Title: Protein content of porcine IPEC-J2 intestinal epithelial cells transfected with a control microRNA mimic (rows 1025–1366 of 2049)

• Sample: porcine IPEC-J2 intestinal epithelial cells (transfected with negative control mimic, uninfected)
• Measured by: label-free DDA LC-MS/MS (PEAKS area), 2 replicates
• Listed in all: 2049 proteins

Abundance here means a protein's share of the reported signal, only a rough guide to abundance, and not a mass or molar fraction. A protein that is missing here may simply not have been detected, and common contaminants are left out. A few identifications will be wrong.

• RAB1B, Ras-related protein Rab-1B [Q06AU7]: 51 ppm
• KLC2, Kinesin light chain 2 [A0A286ZJ53]: 51 ppm
• SOD2, Superoxide dismutase [A0A287APZ8]: 51 ppm
• SRSF10, Serine and arginine rich splicing factor 10 [A0A287AX80]: 51 ppm
• RNF114, E3 ubiquitin-protein ligase RNF114 [Q6J1I8]: 51 ppm
• PPP1R12A, Protein phosphatase 1 regulatory subunit [A0A5G2QU87]: 51 ppm
• CYB5R3, NADH-cytochrome b5 reductase 3 [P83686]: 50 ppm
• SGPL1, Sphingosine-1-phosphate lyase 1 [A0A287ARS0]: 50 ppm
• DHFR, Dihydrofolate reductase [A0A287ABU6]: 50 ppm
• TRMT112, Multifunctional methyltransferase subunit TRM112-like protein [F1RQP1]: 50 ppm
• FLRT3, Fibronectin leucine rich transmembrane protein 3 [F1SBJ0]: 50 ppm
• DDX42, RNA helicase [A0A287ASN9]: 50 ppm
• SUMO2, Small ubiquitin-related modifier [A0A5G2QJK4]: 50 ppm
• NPLOC4, NPL4 homolog ubiquitin recognition factor [A0A287B880]: 50 ppm
• TXNRD1, Thioredoxin-disulfide reductase [A0A5G2QJ21]: 50 ppm
• PURB, Purine rich element binding protein B [A0A287A4H2]: 50 ppm
• DDX39A, RNA helicase [A0A287BN69]: 50 ppm
• ATP5MF, ATP synthase F(0) complex subunit f, mitochondrial [Q95339]: 49 ppm
• MTHFD2, Methenyltetrahydrofolate cyclohydrolase [F1SLH0]: 49 ppm
• AKR7A2, Aflatoxin B1 aldehyde reductase member 4 [F1SUP1]: 49 ppm
• PAWR, Pro-apoptotic WT1 regulator [A0A287ARB3]: 49 ppm
• COPS4, COP9 signalosome complex subunit 4 [A7Y521]: 49 ppm
• COPS2, COP9 signalosome complex subunit 2 [A7TX82]: 49 ppm
• ETFDH, Electron transfer flavoprotein-ubiquinone oxidoreductase [A0A287A4K6]: 49 ppm
• SNRPA1, LRRcap domain-containing protein [A0A5G2R0B7]: 49 ppm
• SDC4, Syndecan [A0A5G2QGF4]: 49 ppm
• SCRN1, Secernin 1 [A0A287B8Z9]: 48 ppm
• ATP6V1H, V-type proton ATPase subunit H [F1RSG6]: 48 ppm
• QSOX1, Sulfhydryl oxidase [F1S682]: 48 ppm
• COL17A1, Collagen type XVII alpha 1 chain [I3LUH8]: 48 ppm
• RPS27, 40S ribosomal protein S27 [A0A287BF06]: 48 ppm
• PRKAR1A, cAMP-dependent protein kinase type I-alpha regulatory subunit [P07802]: 48 ppm
• CLNS1A, Chloride channel nucleotide sensitive 1A [A0A5G2QRJ6]: 47 ppm
• BAG6, BCL2-associated athanogene 6 [A0A2C9F3H8]: 47 ppm
• TIAL1, Uncharacterized protein [F2Z5F9]: 47 ppm
• CMPK1, UMP-CMP kinase [Q29561]: 47 ppm
• TCOF1, Treacle ribosome biogenesis factor 1 [F1RL66]: 47 ppm
• NLN, Neurolysin mitochondrial [F1SRN6]: 47 ppm
• AAK1, AP2-associated protein kinase 1 [A0A287BJR7]: 47 ppm
• HPRT1, Hypoxanthine-guanine phosphoribosyltransferase [Q45FY6]: 47 ppm
• RCC1, Regulator of chromosome condensation 1 [I3LT85]: 47 ppm
• TKFC, Triokinase/FMN cyclase [F1RKQ4]: 47 ppm
• LLGL2, LLGL scribble cell polarity complex component 2 [A0A5G2QEN0]: 46 ppm
• ECHDC1, Ethylmalonyl-CoA decarboxylase 1 [F1S2X3]: 46 ppm
• FAM114A2, Family with sequence similarity 114 member A2 [I3L703]: 46 ppm
• SLC25A1, Solute carrier family 25 member 1 [A0A5G2QHR5]: 46 ppm
• ILK, 59 kDa serine/threonine-protein kinase [A0A287A8C3]: 46 ppm
• UCHL3, Ubiquitin carboxyl-terminal hydrolase [A0A5G2QNC6]: 46 ppm
• PEG10, Uncharacterized protein [A0A287AGL8]: 46 ppm
• A0A287ARG2, UBC core domain-containing protein: 46 ppm
• CYRIB, CYFIP related Rac1 interactor B [A0A287ARP6]: 46 ppm
• LOC110259265, Uncharacterized protein [A0A287BIA5]: 45 ppm
• RBMS1, RNA binding motif single stranded interacting protein 1 [A0A287BEV5]: 45 ppm
• RPRD1B, Regulation of nuclear pre-mRNA domain containing 1B [F2Z5H3]: 45 ppm
• RPL36A, Large ribosomal subunit protein eL42 [P83884]: 44 ppm
• GNAI1, G protein subunit alpha i1 [F1SB90]: 44 ppm
• HMOX2, Heme oxygenase [A0A5G2RB64]: 44 ppm
• RPS29, 40S ribosomal protein S29 [F2Z5R7]: 44 ppm
• UGP2, UTP--glucose-1-phosphate uridylyltransferase [P79303]: 44 ppm
• TM9SF3, Transmembrane 9 superfamily member [F1SBF9]: 44 ppm
• FAU, Small ribosomal subunit protein eS30 [P62863]: 44 ppm
• NDUFA8, Complex I-19kD [F1SLR1]: 44 ppm
• PLCD1, Phosphoinositide phospholipase C [I3L7K2]: 43 ppm
• ABCC3, ABC-type glutathione-S-conjugate transporter [A0A5G2R4Q5]: 43 ppm
• GTF2I, General transcription factor IIi [A0A5K1VLI8]: 43 ppm
• RHOG, Ras homolog family member G [A0A287B510]: 43 ppm
• PAPSS2, 3'-phosphoadenosine-5'-phosphosulfate synthase [K7GRA6]: 43 ppm
• NDUFV1, NADH dehydrogenase [ubiquinone] flavoprotein 1 mitochondrial [F1RVN1]: 43 ppm
• LUZP1, Leucine zipper protein 1 [I3LNF8]: 43 ppm
• STX3, Syntaxin 3 [A0A287AHJ8]: 43 ppm
• PFDN2, Prefoldin subunit 2 [F1S192]: 43 ppm
• PSMD4, 26S proteasome non-ATPase regulatory subunit 4 [A0A288CG47]: 42 ppm
• MACF1, Microtubule actin crosslinking factor 1 [A0A287BDC2]: 42 ppm
• BST1, ADP-ribosyl cyclase/cyclic ADP-ribose hydrolase [K7GN83]: 42 ppm
• EML4, EMAP like 4 [F1S4U9]: 42 ppm
• SYNCRIP, Uncharacterized protein [A0A287BGU5]: 42 ppm
• TPR, Nucleoprotein TPR [F1S300]: 42 ppm
• PABPN1, Poly(A)-binding protein nuclear 1 [A0A287ASR3]: 42 ppm
• MYO18A, Myosin_tail_1 domain-containing protein [F1RN91]: 41 ppm
• ESYT2, Extended synaptotagmin 2 [A0A287BNC1]: 41 ppm
• LOC100738684, Malignant T-cell-amplified sequence [A0A286ZJU5]: 41 ppm
• FKBP11, Peptidylprolyl isomerase [A0A287B5T6]: 41 ppm
• SH3BGRL3, SH3 domain binding glutamate rich protein like 3 [A0A5G2QTG5]: 41 ppm
• BZW2, Basic leucine zipper and W2 domain-containing protein 2 [I3LNP9]: 41 ppm
• TPBG, Trophoblast glycoprotein [F1RQM0]: 41 ppm
• MYL12A, Myosin regulatory light chain 12A isoform 2 [F2Z5V6]: 41 ppm
• ATP12A, Sodium/potassium-transporting ATPase subunit alpha [I3LN55]: 40 ppm
• TXNDC12, Thioredoxin domain-containing protein 12 [A0A481A893]: 40 ppm
• SAFB, Scaffold attachment factor B [F1S7J6]: 40 ppm
• SRP54, Signal recognition particle 54 kDa protein [F2Z5M9]: 40 ppm
• MICU1, Mitochondrial calcium uptake 1 [A0A287ANA6]: 40 ppm
• GPS1, G protein pathway suppressor 1 [A0A287A6E6]: 40 ppm
• ARMC6, Uncharacterized protein [A0A5G2R2D5]: 40 ppm
• ARFIP1, ADP ribosylation factor interacting protein 1 [A0A287B8Z3]: 40 ppm
• APRT, Adenine phosphoribosyltransferase [F1S6K5]: 39 ppm
• CSTF2, Cleavage stimulation factor subunit 2 [F1S1L9]: 39 ppm
• PSMD9, 26S proteasome non-ATPase regulatory subunit 9 [A0A286ZLP7]: 39 ppm
• ALDH4A1, Multifunctional fusion protein [I3LNB4]: 39 ppm
• BSG, Basigin [A0A5G2QW86]: 39 ppm
• CTH, Cystathionine gamma-lyase [F1S9N9]: 39 ppm
• EBNA1BP2, EBNA1 binding protein 2 [A0A480XE79]: 39 ppm
• HMGCS1, 3-hydroxy-3-methylglutaryl coenzyme A synthase [A0A5G2QC33]: 38 ppm
• GLA, Alpha-galactosidase [A0A287B636]: 38 ppm
• CARMIL1, Capping protein regulator and myosin 1 linker 1 [A0A287BNK8]: 38 ppm
• PPP1CC, Serine/threonine-protein phosphatase [A0A5G2Q7T5]: 38 ppm
• SUGT1, SGT1 homolog MIS12 kinetochore complex assembly cochaperone [A0A286ZQC1]: 38 ppm
• SPATS2L, Spermatogenesis associated serine rich 2 like [A0A287A841]: 38 ppm
• PNPT1, Polynucleotide phosphorylase 1 [A0A5G2QTX8]: 38 ppm
• RHOC, Ras homolog family member C [F2Z5K4]: 38 ppm
• WDR77, WD repeat domain 77 [A0A286ZU25]: 38 ppm
• ABI1, Abl interactor 1 [A0A287BCJ4]: 38 ppm
• TMED7, Transmembrane emp24 domain-containing protein 7 [A0A286ZPD7]: 38 ppm
• DTD1, D-aminoacyl-tRNA deacylase [F1SBH1]: 37 ppm
• PPCS, Phosphopantothenoylcysteine synthetase [F1SF93]: 37 ppm
• MRPL15, 39S ribosomal protein L15 mitochondrial [A0A5G2RG26]: 37 ppm
• VKORC1L1, Vitamin-K-epoxide reductase (warfarin-sensitive) [I3LQ80]: 37 ppm
• CAST, Calpain inhibitor [F6PU32]: 37 ppm
• SRP72, Signal recognition particle subunit SRP72 [F1RTV6]: 37 ppm
• IDH3G, Isocitrate dehydrogenase [F1S297]: 37 ppm
• LRPAP1, Alpha-2-macroglobulin receptor-associated protein [F1S8M9]: 37 ppm
• SNX6, Sorting nexin 6 [A0A5G2QPB2]: 37 ppm
• SH3KBP1, SH3 domain containing kinase binding protein 1 [F1SQN7]: 37 ppm
• RAB10, RAB10 member RAS oncogene family [F2Z5F2]: 36 ppm
• TOLLIP, Toll interacting protein [A0A287A3T1]: 36 ppm
• FIP1L1, FIP1-like 1 protein [A0A286ZNR6]: 36 ppm
• IGF2R, Insulin like growth factor 2 receptor [A0A5G2R1Q1]: 36 ppm
• UBE2L3, Ubiquitin-conjugating enzyme E2L 3 [B8Y648]: 36 ppm
• ADSL, Adenylosuccinate lyase [F6QAM9]: 36 ppm
• PPIH, Peptidyl-prolyl cis-trans isomerase [A0A5K1VU77]: 36 ppm
• EFL1, Elongation factor like GTPase 1 [A0A287BT76]: 35 ppm
• PRPSAP1, Phosphoribosyl pyrophosphate synthetase associated protein 1 [A0A287A1P5]: 35 ppm
• ATP5ME, ATP synthase membrane subunit e [A0A5S6GNK8]: 35 ppm
• RAB5A, Ras-related protein Rab-5A [Q06AU6]: 35 ppm
• LAP3, Cytosol aminopeptidase [P28839]: 35 ppm
• RANBP3, RAN binding protein 3 [A0A286ZT83]: 35 ppm
• AMY2, Alpha-amylase [F1S574]: 35 ppm
• DBNL, Drebrin like [A0A287ADG1]: 35 ppm
• PSMB7, Proteasome subunit beta type-7 [A1XQU1]: 35 ppm
• MESD, LDLR chaperone MESD [F1RIE0]: 35 ppm
• SART3, Spliceosome associated factor 3 U4/U6 recycling protein [F1RGA7]: 34 ppm
• AP3D1, AP-3 complex subunit delta [A0A5G2R519]: 34 ppm
• ERAP1, Aminopeptidase [K7GLU6]: 34 ppm
• HIP1, Huntingtin interacting protein 1 [F1RKC0]: 34 ppm
• GMPPA, Mannose-1-phosphate guanyltransferase alpha [A0A140TAL0]: 34 ppm
• OGA, O-GlcNAcase [A0A287ATD4]: 34 ppm
• PDE12, 2' 5'-phosphodiesterase 12 isoform 1 [F1SGK9]: 34 ppm
• SRRM2, Serine/arginine repetitive matrix 2 [I3LCW3]: 34 ppm
• POLR1C, DNA-directed RNA polymerases I and III subunit RPAC1 [A0A5G2R496]: 34 ppm
• PGM2, Phosphoglucomutase 2 [A0A5G2R3V4]: 34 ppm
• RPA1, Replication protein A subunit [F1RHH4]: 34 ppm
• LAMTOR1, Late endosomal/lysosomal adaptor and MAPK and MTOR activator 1 [A0A5G2RET7]: 33 ppm
• SYNGR2, Synaptogyrin [A0A287ACY5]: 33 ppm
• SNX1, Sorting nexin-1 [A0A5G2QRM2]: 33 ppm
• C7H6orf132, Chromosome 7 C6orf132 homolog [A0A286ZRH1]: 33 ppm
• SMC3, Structural maintenance of chromosomes protein [F2Z5G2]: 33 ppm
• OGFR, Opioid growth factor receptor [A0A287AST1]: 33 ppm
• EMD, Emerin [A0A5G2R046]: 33 ppm
• BTF3L4, Transcription factor BTF3 [A0A287BAG8]: 33 ppm
• BCLAF1, BCL2 associated transcription factor 1 [A0A287BE21]: 33 ppm
• ERLEC1, Endoplasmic reticulum lectin 1 [A0A286ZYI4]: 33 ppm
• COPS7A, COP9 signalosome subunit 7A [F2Z5Q3]: 33 ppm
• CSTF3, Cleavage stimulation factor subunit 3 [A0A287BQU0]: 33 ppm
• RCN2, Reticulocalbin 2 [F1SJ93]: 33 ppm
• PMM2, Phosphomannomutase [A0A5G2QI20]: 33 ppm
• SEC24D, SEC24 homolog D COPII coat complex component [F1S155]: 32 ppm
• DYNC1LI1, Dynein light intermediate chain [A0A287AIW3]: 32 ppm
• CHTOP, Chromatin target of PRMT1 [A0A287AV43]: 32 ppm
• SSR3, Signal sequence receptor subunit gamma [I3LGD6]: 32 ppm
• FKBP1A, Peptidylprolyl isomerase [Q2VTP6]: 32 ppm
• DSG2, Desmoglein 2 [A0A287ATF2]: 32 ppm
• STMN1, Stathmin [Q6DUB7]: 32 ppm
• VPS35, Vacuolar protein sorting-associated protein 35 [A0A5G2QTZ1]: 31 ppm
• CACNA2D1, Calcium voltage-gated channel auxiliary subunit alpha2delta 1 [A0A286ZV56]: 31 ppm
• RER1, Protein RER1 [A0A287ASF7]: 31 ppm
• STT3B, Dolichyl-diphosphooligosaccharide--protein glycotransferase [A0A287B1D4]: 31 ppm
• PUS7, TRUD domain-containing protein [F1SB38]: 31 ppm
• DGKA, Diacylglycerol kinase alpha [P20192]: 31 ppm
• CHMP2A, Charged multivesicular body protein 2A [I3LSS2]: 31 ppm
• BCL2L1, Apoptosis regulator Bcl-X [A0A5K1VBL9]: 31 ppm
• NUP93, Nuclear pore complex protein Nup93 [A0A287ACN4]: 31 ppm
• HNRNPU, Heterogeneous nuclear ribonucleoprotein U [A0A286ZVL0]: 31 ppm
• COPS5, COP9 signalosome subunit 5 [F2Z540]: 31 ppm
• CD47, Integrin-associated protein [A0A5G2QX00]: 31 ppm
• PTPN6, Protein-tyrosine-phosphatase [A0A5G2QYP2]: 31 ppm
• HERC4, HECT domain-containing protein [A0A287AP80]: 31 ppm
• STUB1, STIP1 homology and U-box containing protein 1 [F1RG35]: 31 ppm
• WASHC5, WASH complex subunit 5 [F1RRR5]: 30 ppm
• SESN2, Sestrin 2 [A0A5G2QR10]: 30 ppm
• EMC2, ER membrane protein complex subunit 2 [A0A480LCB0]: 30 ppm
• RAP1GDS1, Rap1 GTPase-GDP dissociation stimulator 1 [A0A287AH16]: 30 ppm
• ZNF326, Uncharacterized protein [A0A287BHC7]: 30 ppm
• CLPP, ATP-dependent Clp protease proteolytic subunit [A0A286ZRL1]: 30 ppm
• ACO2, Aconitate hydratase mitochondrial [F1SRC5]: 30 ppm
• PBDC1, Polysacc_synt_4 domain-containing protein [A0A287A992]: 30 ppm
• MTREX, Exosome RNA helicase MTR4 [F1SLL6]: 30 ppm
• ARPC5L, Actin-related protein 2/3 complex subunit 5 [A0A5K1VDW0]: 30 ppm
• RNF214, RING finger protein 214 isoform 1 [A0A287AE39]: 30 ppm
• EIF4G1, Eukaryotic translation initiation factor 4 gamma 1 [A0A287BR08]: 30 ppm
• NDUFS8, Complex I-23kD [A0A287BDC0]: 30 ppm
• SMARCA5, SWI/SNF related matrix associated actin dependent regulator of chromatin subfamily a member 5 [A0A286ZP73]: 30 ppm
• CABP1, Malectin domain-containing protein [A0A5G2R9R8]: 30 ppm
• MRPL40, Mitochondrial ribosomal protein L40 [A0A5G2R2V2]: 30 ppm
• MYH9, Myosin heavy chain 9 [A0A5G2R8R0]: 29 ppm
• CCDC47, Coiled-coil domain-containing protein 47 [I3LAE8]: 29 ppm
• PLPBP, Pyridoxal phosphate homeostasis protein [F1RX84]: 29 ppm
• SNRPB2, U1 small nuclear ribonucleoprotein A [Q06A96]: 29 ppm
• ARHGEF1, Rho guanine nucleotide exchange factor 1 [A0A287AFF7]: 29 ppm
• PALLD, Palladin isoform X1 [F1RIW3]: 29 ppm
• UAP1L1, UDP-N-acetylglucosamine pyrophosphorylase 1 like 1 [A0A287AAG0]: 29 ppm
• ATG3, Autophagy related 3 [F1SLS7]: 29 ppm
• SCAMP2, Secretory carrier-associated membrane protein [A0A5G2R660]: 29 ppm
• PYCR2, Pyrroline-5-carboxylate reductase [F1S8R2]: 29 ppm
• UBQLN2, Ubiquilin 2 [A0A286ZWA5]: 28 ppm
• DNAJC9, DnaJ heat shock protein family (Hsp40) member C9 [F1SU72]: 28 ppm
• FKBP5, Peptidylprolyl isomerase [A0A286ZJ43]: 28 ppm
• ACAD9, Acyl-CoA dehydrogenase family member 9 [I3LUR5]: 28 ppm
• ILVBL, 2-hydroxyacyl-CoA lyase 2 [F1SAN6]: 28 ppm
• ACADSB, Acyl-CoA dehydrogenase short/branched chain [A0A287B1V1]: 28 ppm
• FKBP3, Peptidylprolyl isomerase [I3LR51]: 28 ppm
• NIFK, Nucleolar protein interacting with the FHA domain of MKI67 [F1RXX7]: 28 ppm
• LMNB2, Lamin B2 [I3LC25]: 28 ppm
• CEACAM1, Uncharacterized protein [I3L9E5]: 28 ppm
• GPAT3, Glycerol-3-phosphate acyltransferase 3 [A0A287BKR7]: 28 ppm
• KIF2A, Kinesin-like protein [A0A286ZJI6]: 28 ppm
• RAB6A, Uncharacterized protein [A0A5G2QQ57]: 28 ppm
• EHHADH, Enoyl-CoA hydratase [I3LJ48]: 28 ppm
• CAPN1, Calcium-activated neutral proteinase 1 [A0A5S6H4P7]: 28 ppm
• HAT1, Histone acetyltransferase type B catalytic subunit [A0A5G2QYN9]: 27 ppm
• DST, Dystonin isoform X18 [A0A287BAP9]: 27 ppm
• ABCB7, ATP binding cassette subfamily B member 7 [A0A5G2QA28]: 27 ppm
• TGFBR2, Serine/threonine-protein kinase receptor [A0A5G2R694]: 27 ppm
• LARP4, La ribonucleoprotein 4 [A0A5G2QTA6]: 27 ppm
• ITCH, E3 ubiquitin-protein ligase [A0A287AG32]: 27 ppm
• ACTR1B, Actin related protein 1B [A0A5G2QNY6]: 27 ppm
• NCBP1, Nuclear cap binding protein subunit 1 [A0A5G2QS54]: 27 ppm
• CNPY2, Saposin B-type domain-containing protein [F1SLY7]: 27 ppm
• PGM3, Phosphoacetylglucosamine mutase [F1RQM2]: 27 ppm
• LBR, 3-beta-hydroxysterol Delta (14)-reductase [M3VH35]: 27 ppm
• LPCAT3, Lysophosphatidylcholine acyltransferase 3 [A0A481BA38]: 27 ppm
• ASRGL1, Asparaginase-like protein 1 [A0A5G2QQ19]: 27 ppm
• DERL1, Derlin [I3L902]: 27 ppm
• SYAP1, Synapse-associated protein 1 [A0A287AX76]: 27 ppm
• PAFAH1B3, Platelet activating factor acetylhydrolase 1b catalytic subunit 3 [F1RGI2]: 27 ppm
• UBE2I, UBC core domain-containing protein [I3LSZ1]: 27 ppm
• TRMT61A, tRNA (adenine(58)-N(1))-methyltransferase catalytic subunit TRMT61A [A0A287BGP5]: 26 ppm
• LAD1, Ladinin 1 [A0A287BSQ4]: 26 ppm
• PIN1, Peptidyl-prolyl cis-trans isomerase [I3LLH5]: 26 ppm
• VBP1, Uncharacterized protein [K7GNY9]: 26 ppm
• RBM25, Uncharacterized protein [A0A287BQP1]: 26 ppm
• COPS6, COP9 signalosome complex subunit 6 [A0A287AB66]: 26 ppm
• NAXE, NAD(P)H-hydrate epimerase [A0A5G2QPA8]: 26 ppm
• IPO4, Importin 4 [A0A5G2R775]: 26 ppm
• CD81, Tetraspanin [A0A5G2RMT1]: 26 ppm
• DERA, 2-deoxy-D-ribose 5-phosphate aldolase [F1SQY2]: 26 ppm
• ELAC2, ElaC homolog protein 2 [I3L9W8]: 26 ppm
• NUCB1, Nucleobindin-1 [A0A5G2RF91]: 26 ppm
• CTNNA2, Alpha N-catenin [A0A480F400]: 25 ppm
• PES1, Pescadillo homolog [F1RPE5]: 25 ppm
• NUDCD2, NudC domain containing 2 [A0A287APJ0]: 25 ppm
• PSAP, Prosaposin [A0A287A0D2]: 25 ppm
• LRRC47, Leucine rich repeat containing 47 [A0A287AYY7]: 25 ppm
• RPS21, Small ribosomal subunit protein eS21 [P63221]: 25 ppm
• MPZL2, Myelin protein zero like 2 [F1SAK9]: 25 ppm
• ACBD3, Acyl-CoA binding domain containing 3 [I3LPF1]: 25 ppm
• NAA25, N-alpha-acetyltransferase 25 NatB auxiliary subunit [A0A286ZUW2]: 25 ppm
• NPC2, NPC intracellular cholesterol transporter 2 [O97763]: 25 ppm
• CAMK2D, Calcium/calmodulin-dependent protein kinase type II subunit delta [Q95266]: 25 ppm
• EHD2, EH domain containing 2 [I3LD72]: 25 ppm
• PRPS2, TIR domain-containing protein [A0A287AW13]: 25 ppm
• NDUFS2, Complex I-49kD [A0A5G2R3N7]: 25 ppm
• LOC100522401, CAP-ZIP_m domain-containing protein [A0A5G2QJ50]: 25 ppm
• YARS2, Tyrosine--tRNA ligase [I3LRC4]: 25 ppm
• ENDOD1, Endonuclease domain containing 1 [F1STI9]: 25 ppm
• GNA11, Guanine nucleotide-binding protein subunit alpha-11 [A0A5G2Q9M6]: 25 ppm
• LYAR, Ly1 antibody reactive [F1S5G4]: 24 ppm
• TMCO1, Calcium load-activated calcium channel [C5HGF3]: 24 ppm
• CLTB, Clathrin light chain [A0A287BG47]: 24 ppm
• GAPVD1, GTPase activating protein and VPS9 domains 1 [A0A5G2RGU3]: 24 ppm
• EDC4, Enhancer of mRNA-decapping protein 4 [F1S2J4]: 24 ppm
• CRYBG1, Beta/gamma crystallin domain-containing protein 1 isoform X1 [A0A5G2QWA5]: 24 ppm
• SERBP1, Plasminogen activator inhibitor 1 RNA-binding protein isoform 1 [F1S827]: 24 ppm
• A0A287BJA2, Uncharacterized protein: 24 ppm
• FTSJ3, pre-rRNA processing protein FTSJ3 [F1RSJ8]: 24 ppm
• ALDOC, Fructose-bisphosphate aldolase [A0A287B8Z2]: 24 ppm
• ARID3A, AT-rich interaction domain 3A [F1S6T2]: 24 ppm
• PSMG2, Proteasome assembly chaperone 2 [A0A286ZXX4]: 24 ppm
• GGCX, Gamma-glutamyl carboxylase [A0A5G2QLP4]: 24 ppm
• PRPF40A, Pre-mRNA processing factor 40 homolog A [A0A286ZRZ0]: 24 ppm
• ADD3, Adducin 3 [F1S5M9]: 23 ppm
• YTHDF3, YTH N6-methyladenosine RNA binding protein 3 [A0A287B6U9]: 23 ppm
• PDCD10, Programmed cell death 10 [A0A480LEG9]: 23 ppm
• CISD1, ZnF_CDGSH domain-containing protein [A0A5G2QPG5]: 23 ppm
• ARFGAP2, ADP ribosylation factor GTPase activating protein 2 [A0A287A3U5]: 23 ppm
• COMT, Catechol O-methyltransferase [A0A5G2QXV8]: 23 ppm
• DDX47, RNA helicase [A0A287A7H6]: 23 ppm
• TNPO3, Transportin 3 [A0A287AXL5]: 23 ppm
• ITGAV, Integrin subunit alpha V [K7GPM1]: 23 ppm
• SPAG9, Sperm associated antigen 9 [A0A287AW88]: 23 ppm
• CARM1, Coactivator-associated arginine methyltransferase 1 [A0A286ZLV5]: 23 ppm
• MOV10, RNA helicase [F1SBP9]: 23 ppm
• CDH1, Cadherin-1 [A0A287BPL8]: 23 ppm
• ENOPH1, Enolase-phosphatase E1 [A0A5G2Q9C2]: 22 ppm
• NDUFA9, NADH:ubiquinone oxidoreductase subunit A9 [A0A287AE88]: 22 ppm
• SART1, Spliceosome associated factor 1 recruiter of U4/U6.U5 tri-snRNP [F1RU31]: 22 ppm
• EPN1, Epsin 1 [A0A286ZY48]: 22 ppm
• SMARCC2, SWI/SNF related matrix associated actin dependent regulator of chromatin subfamily c member 2 [F1SM00]: 22 ppm
• TSR1, TSR1 ribosome maturation factor [A0A287B893]: 22 ppm
• FNDC3B, Fibronectin type III domain containing 3B [F1SH12]: 22 ppm
• A0A286ZRB3, Histone domain-containing protein: 22 ppm
• MRM1, Uncharacterized protein [F1S1B9]: 22 ppm
• TXNDC17, Thioredoxin domain-containing protein 17 [A0A286ZZM7]: 22 ppm
• CTTN, Cortactin [A0A287BKR0]: 22 ppm
• GOLM1, Golgi membrane protein 1 [F1S4I1]: 22 ppm
• OPA1, Dynamin-like 120 kDa protein form S1 [A0A5G2QZE5]: 22 ppm
• DDX27, RNA helicase [I3LQ10]: 22 ppm
• CELF1, CUGBP Elav-like family member 1 [A0A287B4N3]: 21 ppm
• CCAR1, Cell division cycle and apoptosis regulator 1 [A0A287AGD1]: 21 ppm
• JPT2, Uncharacterized protein [J9JIM0]: 21 ppm
• PCYT1A, CTP_transf_like domain-containing protein [F1SQV8]: 21 ppm
• NAGK, GlcNAc kinase [A0A286ZMD1]: 21 ppm
• LOC100513346, Coronin [F1RK53]: 21 ppm
• PRPSAP2, Phosphoribosyl pyrophosphate synthase-associated protein 2 isoform 6 [F1SB18]: 21 ppm
• SNU13, Ribonucloprotein [F2Z5V3]: 21 ppm
• PLD3, Phospholipase D family member 3 [I3L5D6]: 21 ppm
• SCAMP3, Secretory carrier-associated membrane protein [A0A5G2R3E1]: 21 ppm
• ACTL6A, Actin like 6A [F1SGC8]: 21 ppm
• PARP1, Poly [ADP-ribose] polymerase [I3LDH3]: 21 ppm
• PLAUR, Urokinase plasminogen activator surface receptor [A0A287B9N1]: 21 ppm
• DYNC1LI2, Dynein light intermediate chain [A0A287BSZ9]: 21 ppm
• THUMPD1, THUMP domain containing 1 [I3LLD6]: 21 ppm
• ME2, Malic enzyme [A0A286ZNS2]: 21 ppm
• EPB41L1, FERM domain-containing protein [A0A287ARK5]: 21 ppm
• SNW1, SNW domain-containing protein 1 [A0A5G2QCT6]: 21 ppm
• ECPAS, Ecm29 proteasome adaptor and scaffold [A0A287ARA7]: 21 ppm
• SPTLC2, Serine palmitoyltransferase long chain base subunit 2 [F1SE08]: 21 ppm
• NAA10, N-alpha-acetyltransferase 10 NatA catalytic subunit [K7GRT4]: 21 ppm
• LOC110258364, LIM zinc-binding domain-containing protein [A0A5G2QZZ3]: 21 ppm
• SPTLC1, Serine palmitoyltransferase 1 isoform a [F1RN05]: 21 ppm
• CALD1, Caldesmon 1 [I3L650]: 21 ppm
• DNAJC3, Uncharacterized protein [A0A5G2QXQ7]: 21 ppm
• ANP32E, Uncharacterized protein [A0A286ZL69]: 21 ppm
• ABCD3, ATP binding cassette subfamily D member 3 [A0A5G2R2V9]: 21 ppm